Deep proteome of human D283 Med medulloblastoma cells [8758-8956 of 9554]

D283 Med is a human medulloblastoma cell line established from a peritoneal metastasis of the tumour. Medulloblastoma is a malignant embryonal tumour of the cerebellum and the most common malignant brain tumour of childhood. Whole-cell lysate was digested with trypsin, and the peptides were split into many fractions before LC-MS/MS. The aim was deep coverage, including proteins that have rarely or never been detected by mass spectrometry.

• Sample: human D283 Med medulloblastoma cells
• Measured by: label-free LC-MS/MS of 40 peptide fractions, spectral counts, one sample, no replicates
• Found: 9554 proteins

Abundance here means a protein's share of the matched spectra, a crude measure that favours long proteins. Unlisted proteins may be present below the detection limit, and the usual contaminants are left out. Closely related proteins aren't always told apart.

8758. TSPAN10 – Tetraspanin-10 [Q9H1Z9] | 10 ppm
8759. ZMAT3 – Zinc finger matrin-type protein 3 [Q9HA38] | 10 ppm
8760. ZDHHC4 – Palmitoyltransferase ZDHHC4 [Q9NPG8] | 10 ppm
8761. CDC42SE1 – CDC42 small effector protein 1 [Q9NRR8] | 10 ppm
8762. NCCRP1 – F-box only protein 50 [Q6ZVX7] | 10 ppm
8763. TMEM268 – Transmembrane protein 268 [Q5VZI3] | 10 ppm
8764. POLR1H – DNA-directed RNA polymerase I subunit RPA12 [Q9P1U0] | 10 ppm
8765. C12orf60 – Uncharacterized protein C12orf60 [Q5U649] | 10 ppm
8766. NACC2 – Nucleus accumbens-associated protein 2 [Q96BF6] | 10 ppm
8767. VPS37C – Vacuolar protein sorting-associated protein 37C [A5D8V6] | 10 ppm
8768. NEMP2 – Nuclear envelope integral membrane protein 2 [A6NFY4] | 10 ppm
8769. ZNF207 – BUB3-interacting and GLEBS motif-containing protein ZNF207 [O43670] | 10 ppm
8770. RAD1 – Cell cycle checkpoint protein RAD1 [O60671] | 10 ppm
8771. GGCT – Gamma-glutamylcyclotransferase [O75223] | 10 ppm
8772. SLC43A1 – Large neutral amino acids transporter small subunit 3 [O75387] | 10 ppm
8773. SULT1C4 – Sulfotransferase 1C4 [O75897] | 10 ppm
8774. ATP10B – Phospholipid-transporting ATPase VB [O94823] | 10 ppm
8775. SNAI1 – Zinc finger protein SNAI1 [O95863] | 10 ppm
8776. SRF – Serum response factor [P11831] | 10 ppm
8777. AGA – N(4)-(beta-N-acetylglucosaminyl)-L-asparaginase [P20933] | 10 ppm
8778. LMO2 – Rhombotin-2 [P25791] | 10 ppm
8779. SNCA – Alpha-synuclein [P37840] | 10 ppm
8780. VHL – von Hippel-Lindau disease tumor suppressor [P40337] | 10 ppm
8781. OPRD1 – Delta-type opioid receptor [P41143] | 10 ppm
8782. CENPA – Histone H3-like centromeric protein A [P49450] | 10 ppm
8783. UBE2G1 – Ubiquitin-conjugating enzyme E2 G1 [P62253] | 10 ppm
8784. SUPT4H1 – Transcription elongation factor SPT4 [P63272] | 10 ppm
8785. JAG1 – Protein jagged-1 [P78504] | 10 ppm
8786. BNIP2 – BCL2/adenovirus E1B 19 kDa protein-interacting protein 2 [Q12982] | 10 ppm
8787. PDE3A – cGMP-inhibited 3',5'-cyclic phosphodiesterase 3A [Q14432] | 10 ppm
8788. SVEP1 – Sushi, von Willebrand factor type A, EGF and pentraxin domain-containing protein 1 [Q4LDE5] | 10 ppm
8789. ZDHHC7 – Palmitoyltransferase ZDHHC7 [Q9NXF8] | 10 ppm
8790. JAM2 – Junctional adhesion molecule B [P57087] | 10 ppm
8791. RNF7 – RING-box protein 2 [Q9UBF6] | 10 ppm
8792. HCN3 – Potassium/sodium hyperpolarization-activated cyclic nucleotide-gated channel 3 [Q9P1Z3] | 10 ppm
8793. TRMT10A – tRNA methyltransferase 10 homolog A [Q8TBZ6] | 10 ppm
8794. F11R – Junctional adhesion molecule A [Q9Y624] | 10 ppm
8795. PCDHGA10 – Protocadherin gamma-A10 [Q9Y5H3] | 10 ppm
8796. PRELID3B – PRELI domain containing protein 3B [Q9Y3B1] | 10 ppm
8797. PNMA8B – Paraneoplastic antigen-like protein 8B [Q9ULN7] | 10 ppm
8798. MOSPD1 – Motile sperm domain-containing protein 1 [Q9UJG1] | 10 ppm
8799. AMACR – Alpha-methylacyl-CoA racemase [Q9UHK6] | 10 ppm
8800. GNG12 – Guanine nucleotide-binding protein G(I)/G(S)/G(O) subunit gamma-12 [Q9UBI6] | 10 ppm
8801. TOMM7 – Mitochondrial import receptor subunit TOM7 homolog [Q9P0U1] | 10 ppm
8802. CHODL – Chondrolectin [Q9H9P2] | 10 ppm
8803. FIRRM – FIGNL1-interacting regulator of recombination and mitosis [Q9NSG2] | 10 ppm
8804. SDHAF3 – Succinate dehydrogenase assembly factor 3, mitochondrial [Q9NRP4] | 10 ppm
8805. SAYSD1 – SAYSvFN domain-containing protein 1 [Q9NPB0] | 10 ppm
8806. LPAR2 – Lysophosphatidic acid receptor 2 [Q9HBW0] | 10 ppm
8807. ABITRAM – Protein Abitram [Q9NX38] | 10 ppm
8808. TMEM51 – Transmembrane protein 51 [Q9NW97] | 8.7 ppm
8809. TMEM9B – Transmembrane protein 9B [Q9NQ34] | 8.7 ppm
8810. LIN7B – Protein lin-7 homolog B [Q9HAP6] | 8.7 ppm
8811. TMT1A – Thiol S-methyltransferase TMT1A [Q9H8H3] | 8.7 ppm
8812. NAA60 – N-alpha-acetyltransferase 60 [Q9H7X0] | 8.7 ppm
8813. ELOVL6 – Very long chain fatty acid elongase 6 [Q9H5J4] | 8.7 ppm
8814. RBKS – Ribokinase [Q9H477] | 8.7 ppm
8815. SPRY4 – Protein sprouty homolog 4 [Q9C004] | 8.7 ppm
8816. CDCA4 – Cell division cycle-associated protein 4 [Q9BXL8] | 8.7 ppm
8817. FRMD8/FRMD8P1 – FERM domain-containing protein 8 [Q9BZ67] | 8.7 ppm
8818. NTM – Neurotrimin [Q9P121] | 8.7 ppm
8819. SCRT1 – Transcriptional repressor scratch 1 [Q9BWW7] | 8.7 ppm
8820. GGACT – Gamma-glutamylaminecyclotransferase [Q9BVM4] | 8.7 ppm
8821. RBM42 – RNA-binding protein 42 [Q9BTD8] | 8.7 ppm
8822. NAP1L3 – Nucleosome assembly protein 1-like 3 [Q99457] | 8.7 ppm
8823. NAF1 – H/ACA ribonucleoprotein complex non-core subunit NAF1 [Q96HR8] | 8.7 ppm
8824. ATXN7L3B – Ataxin-7-like protein 3B [Q96GX2] | 8.7 ppm
8825. R3HDM4 – R3H domain-containing protein 4 [Q96D70] | 8.7 ppm
8826. GEMIN8 – Gem-associated protein 8 [Q9NWZ8] | 8.7 ppm
8827. AK6 – Adenylate kinase isoenzyme 6 [Q9Y3D8] | 8.7 ppm
8828. UQCR10 – Cytochrome b-c1 complex subunit 9 [Q9UDW1] | 8.7 ppm
8829. VEGFA – Vascular endothelial growth factor A, long form [P15692] | 8.7 ppm
8830. MPC1 – Mitochondrial pyruvate carrier 1 [Q9Y5U8] | 8.7 ppm
8831. PPIC – Peptidyl-prolyl cis-trans isomerase C [P45877] | 8.7 ppm
8832. CCND3 – G1/S-specific cyclin-D3 [P30281] | 8.7 ppm
8833. TRIM21 – E3 ubiquitin-protein ligase TRIM21 [P19474] | 8.7 ppm
8834. BMP7 – Bone morphogenetic protein 7 [P18075] | 8.7 ppm
8835. ZNF823 – Zinc finger protein 823 [P16415] | 8.7 ppm
8836. NQO2 – Ribosyldihydronicotinamide dehydrogenase [quinone] [P16083] | 8.7 ppm
8837. RBP1 – Retinol-binding protein 1 [P09455] | 8.7 ppm
8838. ING1 – Inhibitor of growth protein 1 [Q9UK53] | 8.7 ppm
8839. BCHE – Cholinesterase [P06276] | 8.7 ppm
8840. VWF – von Willebrand factor [P04275] | 8.7 ppm
8841. CHCHD1 – Small ribosomal subunit protein mS37 [Q96BP2] | 8.7 ppm
8842. POLR3G – DNA-directed RNA polymerase III subunit RPC7 [O15318] | 8.7 ppm
8843. RAD51B – DNA repair protein RAD51 homolog 2 [O15315] | 8.7 ppm
8844. ELL2 – RNA polymerase II elongation factor ELL2 [O00472] | 8.7 ppm
8845. CBY1 – Protein chibby homolog 1 [Q9Y3M2] | 8.7 ppm
8846. GYG2 – Glycogenin-2 [O15488] | 8.7 ppm
8847. LSM10 – U7 snRNA-associated Sm-like protein LSm10 [Q969L4] | 8.7 ppm
8848. RAPGEF4 – Rap guanine nucleotide exchange factor 4 [Q8WZA2] | 8.7 ppm
8849. ALDOB – Fructose-bisphosphate aldolase B [P05062] | 8.7 ppm
8850. HAND2 – Heart- and neural crest derivatives-expressed protein 2 [P61296] | 8.7 ppm
8851. PRMT2 – Protein arginine N-methyltransferase 2 [P55345] | 8.7 ppm
8852. CHN2 – Beta-chimaerin [P52757] | 8.7 ppm
8853. MXI1 – Max-interacting protein 1 [P50539] | 8.7 ppm
8854. SULT1E1 – Sulfotransferase 1E1 [P49888] | 8.7 ppm
8855. TMEM250 – Transmembrane protein 250 [H0YL14] | 8.7 ppm
8856. UCK1 – Uridine-cytidine kinase 1 [Q9HA47] | 8.7 ppm
8857. DPF1 – Zinc finger protein neuro-d4 [Q92782] | 8.7 ppm
8858. ZFAND6 – AN1-type zinc finger protein 6 [Q6FIF0] | 8.7 ppm
8859. ZNF141 – Zinc finger protein 141 [Q15928] | 8.7 ppm
8860. CTSL – Procathepsin L [P07711] | 8.7 ppm
8861. SIAH2 – E3 ubiquitin-protein ligase SIAH2 [O43255] | 8.7 ppm
8862. ZFAND2B – AN1-type zinc finger protein 2B [Q8WV99] | 8.7 ppm
8863. HDAC9 – Histone deacetylase 9 [Q9UKV0] | 8.7 ppm
8864. ACVR1B – Activin receptor type-1B [P36896] | 8.7 ppm
8865. ZNF320 – Zinc finger protein 320 [A2RRD8] | 8.7 ppm
8866. TEAD2 – Transcriptional enhancer factor TEF-4 [Q15562] | 8.7 ppm
8867. USP27X – Ubiquitin carboxyl-terminal hydrolase 27 [A6NNY8] | 8.7 ppm
8868. ZNF611 – Zinc finger protein 611 [Q8N823] | 8.7 ppm
8869. LIMS2 – LIM and senescent cell antigen-like-containing domain protein 2 [Q7Z4I7] | 8.7 ppm
8870. SLC25A52 – Mitochondrial nicotinamide adenine dinucleotide transporter SLC25A52 [Q3SY17] | 8.7 ppm
8871. CAMK2B – Calcium/calmodulin-dependent protein kinase type II subunit beta [Q13554] | 8.7 ppm
8872. ARF5 – ADP-ribosylation factor 5 [P84085] | 8.7 ppm
8873. GSPT2 – Eukaryotic peptide chain release factor GTP-binding subunit ERF3B [Q8IYD1] | 8.7 ppm
8874. HTD2 – Hydroxyacyl-thioester dehydratase type 2, mitochondrial [P86397] | 8.7 ppm
8875. C1D – Nuclear nucleic acid-binding protein C1D [Q13901] | 8.7 ppm
8876. KCNK1 – Potassium channel subfamily K member 1 [O00180] | 8.7 ppm
8877. NHERF2 – Na(+)/H(+) exchange regulatory cofactor NHE-RF2 [Q15599] | 8.7 ppm
8878. FAM216A – Protein FAM216A [Q8WUB2] | 8.7 ppm
8879. CABLES1 – CDK5 and ABL1 enzyme substrate 1 [Q8TDN4] | 8.7 ppm
8880. ZNF540 – Zinc finger protein 540 [Q8NDQ6] | 8.7 ppm
8881. ACBD4 – Acyl-CoA-binding domain-containing protein 4 [Q8NC06] | 8.7 ppm
8882. CNEP1R1 – Nuclear envelope phosphatase-regulatory subunit 1 [Q8N9A8] | 8.7 ppm
8883. LRRC17 – Leucine-rich repeat-containing protein 17 [Q8N6Y2] | 8.7 ppm
8884. CBARP – Voltage-dependent calcium channel beta subunit-associated regulatory protein [Q8N350] | 8.7 ppm
8885. FAM177A1 – Protein FAM177A1 [Q8N128] | 8.7 ppm
8886. TPRA1 – Transmembrane protein adipocyte-associated 1 [Q86W33] | 8.7 ppm
8887. SLC9B2 – Sodium/hydrogen exchanger 9B2 [Q86UD5] | 8.7 ppm
8888. CYP2U1 – Cytochrome P450 2U1 [Q7Z449] | 8.7 ppm
8889. LIN28B – Protein lin-28 homolog B [Q6ZN17] | 8.7 ppm
8890. ZNF517 – Zinc finger protein 517 [Q6ZMY9] | 8.7 ppm
8891. ZNF782 – Zinc finger protein 782 [Q6ZMW2] | 8.7 ppm
8892. ZNF57 – Zinc finger protein 57 [Q68EA5] | 8.7 ppm
8893. ARL6IP4 – ADP-ribosylation factor-like protein 6-interacting protein 4 [Q66PJ3] | 8.7 ppm
8894. FAM222A – Protein FAM222A [Q5U5X8] | 8.7 ppm
8895. SLC45A4 – Solute carrier family 45 member 4 [Q5BKX6] | 8.7 ppm
8896. SBK1 – Serine/threonine-protein kinase SBK1 [Q52WX2] | 8.7 ppm
8897. ARL13B – ADP-ribosylation factor-like protein 13B [Q3SXY8] | 8.7 ppm
8898. C2orf68 – UPF0561 protein C2orf68 [Q2NKX9] | 8.7 ppm
8899. PCSK7 – Proprotein convertase subtilisin/kexin type 7 [Q16549] | 8.7 ppm
8900. CSRP2 – Cysteine and glycine-rich protein 2 [Q16527] | 8.7 ppm
8901. MMD – Monocyte to macrophage differentiation factor [Q15546] | 8.7 ppm
8902. KANSL1L – KAT8 regulatory NSL complex subunit 1-like protein [A0AUZ9] | 8.7 ppm
8903. TM2D3 – TM2 domain-containing protein 3 [Q9BRN9] | 8.7 ppm
8904. DLX3 – Homeobox protein DLX-3 [O60479] | 8.7 ppm
8905. MXD4 – Max dimerization protein 4 [Q14582] | 8.7 ppm
8906. GPR19 – Probable G-protein coupled receptor 19 [Q15760] | 8.7 ppm
8907. GRIK5 – Glutamate receptor ionotropic, kainate 5 [Q16478] | 8.7 ppm
8908. ANKDD1A – Ankyrin repeat and death domain-containing protein 1A [Q495B1] | 8.7 ppm
8909. CEP85L – Centrosomal protein of 85 kDa-like [Q5SZL2] | 8.7 ppm
8910. PABIR2 – PABIR family member 2 [Q7Z309] | 8.7 ppm
8911. TMC7 – Transmembrane channel-like protein 7 [Q7Z402] | 8.7 ppm
8912. COMMD6 – COMM domain-containing protein 6 [Q7Z4G1] | 8.7 ppm
8913. AKNA – Microtubule organization protein AKNA [Q7Z591] | 8.7 ppm
8914. ZSCAN30 – Zinc finger and SCAN domain-containing protein 30 [Q86W11] | 8.7 ppm
8915. TICAM1 – TIR domain-containing adapter molecule 1 [Q8IUC6] | 8.7 ppm
8916. ZNF695 – Zinc finger protein 695 [Q8IW36] | 8.7 ppm
8917. ZBTB8OS – Protein archease [Q8IWT0] | 8.7 ppm
8918. AGGF1 – Angiogenic factor with G patch and FHA domains 1 [Q8N302] | 8.7 ppm
8919. BEND7 – BEN domain-containing protein 7 [Q8N7W2] | 8.7 ppm
8920. TEF – Thyrotroph embryonic factor [Q10587] | 8.7 ppm
8921. ARID5A – AT-rich interactive domain-containing protein 5A [Q03989] | 8.7 ppm
8922. RASSF7 – Ras association domain-containing protein 7 [Q02833] | 8.7 ppm
8923. CHGA – Chromogranin-A [P10645] | 8.7 ppm
8924. ADAMTS4 – A disintegrin and metalloproteinase with thrombospondin motifs 4 [O75173] | 8.7 ppm
8925. TACC1 – Transforming acidic coiled-coil-containing protein 1 [O75410] | 8.7 ppm
8926. ATG12 – Ubiquitin-like protein ATG12 [O94817] | 8.7 ppm
8927. ADH1C – Alcohol dehydrogenase 1C [P00326] | 8.7 ppm
8928. COL1A1 – Collagen alpha-1(I) chain [P02452] | 8.7 ppm
8929. HBQ1 – Hemoglobin subunit theta-1 [P09105] | 8.7 ppm
8930. MYOG – Myogenin [P15173] | 8.7 ppm
8931. NAAA – N-acylethanolamine-hydrolyzing acid amidase [Q02083] | 8.7 ppm
8932. IFNAR1 – Interferon alpha/beta receptor 1 [P17181] | 8.7 ppm
8933. LMOD1 – Leiomodin-1 [P29536] | 8.7 ppm
8934. MLH1 – DNA mismatch repair protein Mlh1 [P40692] | 8.7 ppm
8935. ETV6 – Transcription factor ETV6 [P41212] | 8.7 ppm
8936. PLA2G4A – Cytosolic phospholipase A2 [P47712] | 8.7 ppm
8937. PKD1 – Polycystin-1 [P98161] | 8.7 ppm
8938. GPATCH11 – G patch domain-containing protein 11 [Q8N954] | 8.7 ppm
8939. KLHL23 – Kelch-like protein 23 [Q8NBE8] | 8.7 ppm
8940. UHMK1 – Serine/threonine-protein kinase Kist [Q8TAS1] | 8.7 ppm
8941. CUEDC2 – CUE domain-containing protein 2 [Q9H467] | 8.7 ppm
8942. RPP25 – Ribonuclease P protein subunit p25 [Q9BUL9] | 8.7 ppm
8943. ZNF341 – Zinc finger protein 341 [Q9BYN7] | 8.7 ppm
8944. TRIM5 – Tripartite motif-containing protein 5 [Q9C035] | 8.7 ppm
8945. TMEM222 – Transmembrane protein 222 [Q9H0R3] | 8.7 ppm
8946. DNAJC25 – DnaJ homolog subfamily C member 25 [Q9H1X3] | 8.7 ppm
8947. SLC38A1 – Sodium-coupled neutral amino acid symporter 1 [Q9H2H9] | 8.7 ppm
8948. CSTPP1 – Centriolar satellite-associated tubulin polyglutamylase complex regulator 1 [Q9H6J7] | 8.7 ppm
8949. PRPF18 – Pre-mRNA-splicing factor 18 [Q99633] | 8.7 ppm
8950. RETREG1 – Reticulophagy regulator 1 [Q9H6L5] | 8.7 ppm
8951. EXO5 – Exonuclease V [Q9H790] | 8.7 ppm
8952. WTIP – Wilms tumor protein 1-interacting protein [A6NIX2] | 8.7 ppm
8953. BCL2L12 – Bcl-2-like protein 12 [Q9HB09] | 8.7 ppm
8954. IL1RAPL2 – X-linked interleukin-1 receptor accessory protein-like 2 [Q9NP60] | 8.7 ppm
8955. CHST12 – Carbohydrate sulfotransferase 12 [Q9NRB3] | 8.7 ppm
8956. PLCD4 – 1-phosphatidylinositol 4,5-bisphosphate phosphodiesterase delta-4 [Q9BRC7] | 8.7 ppm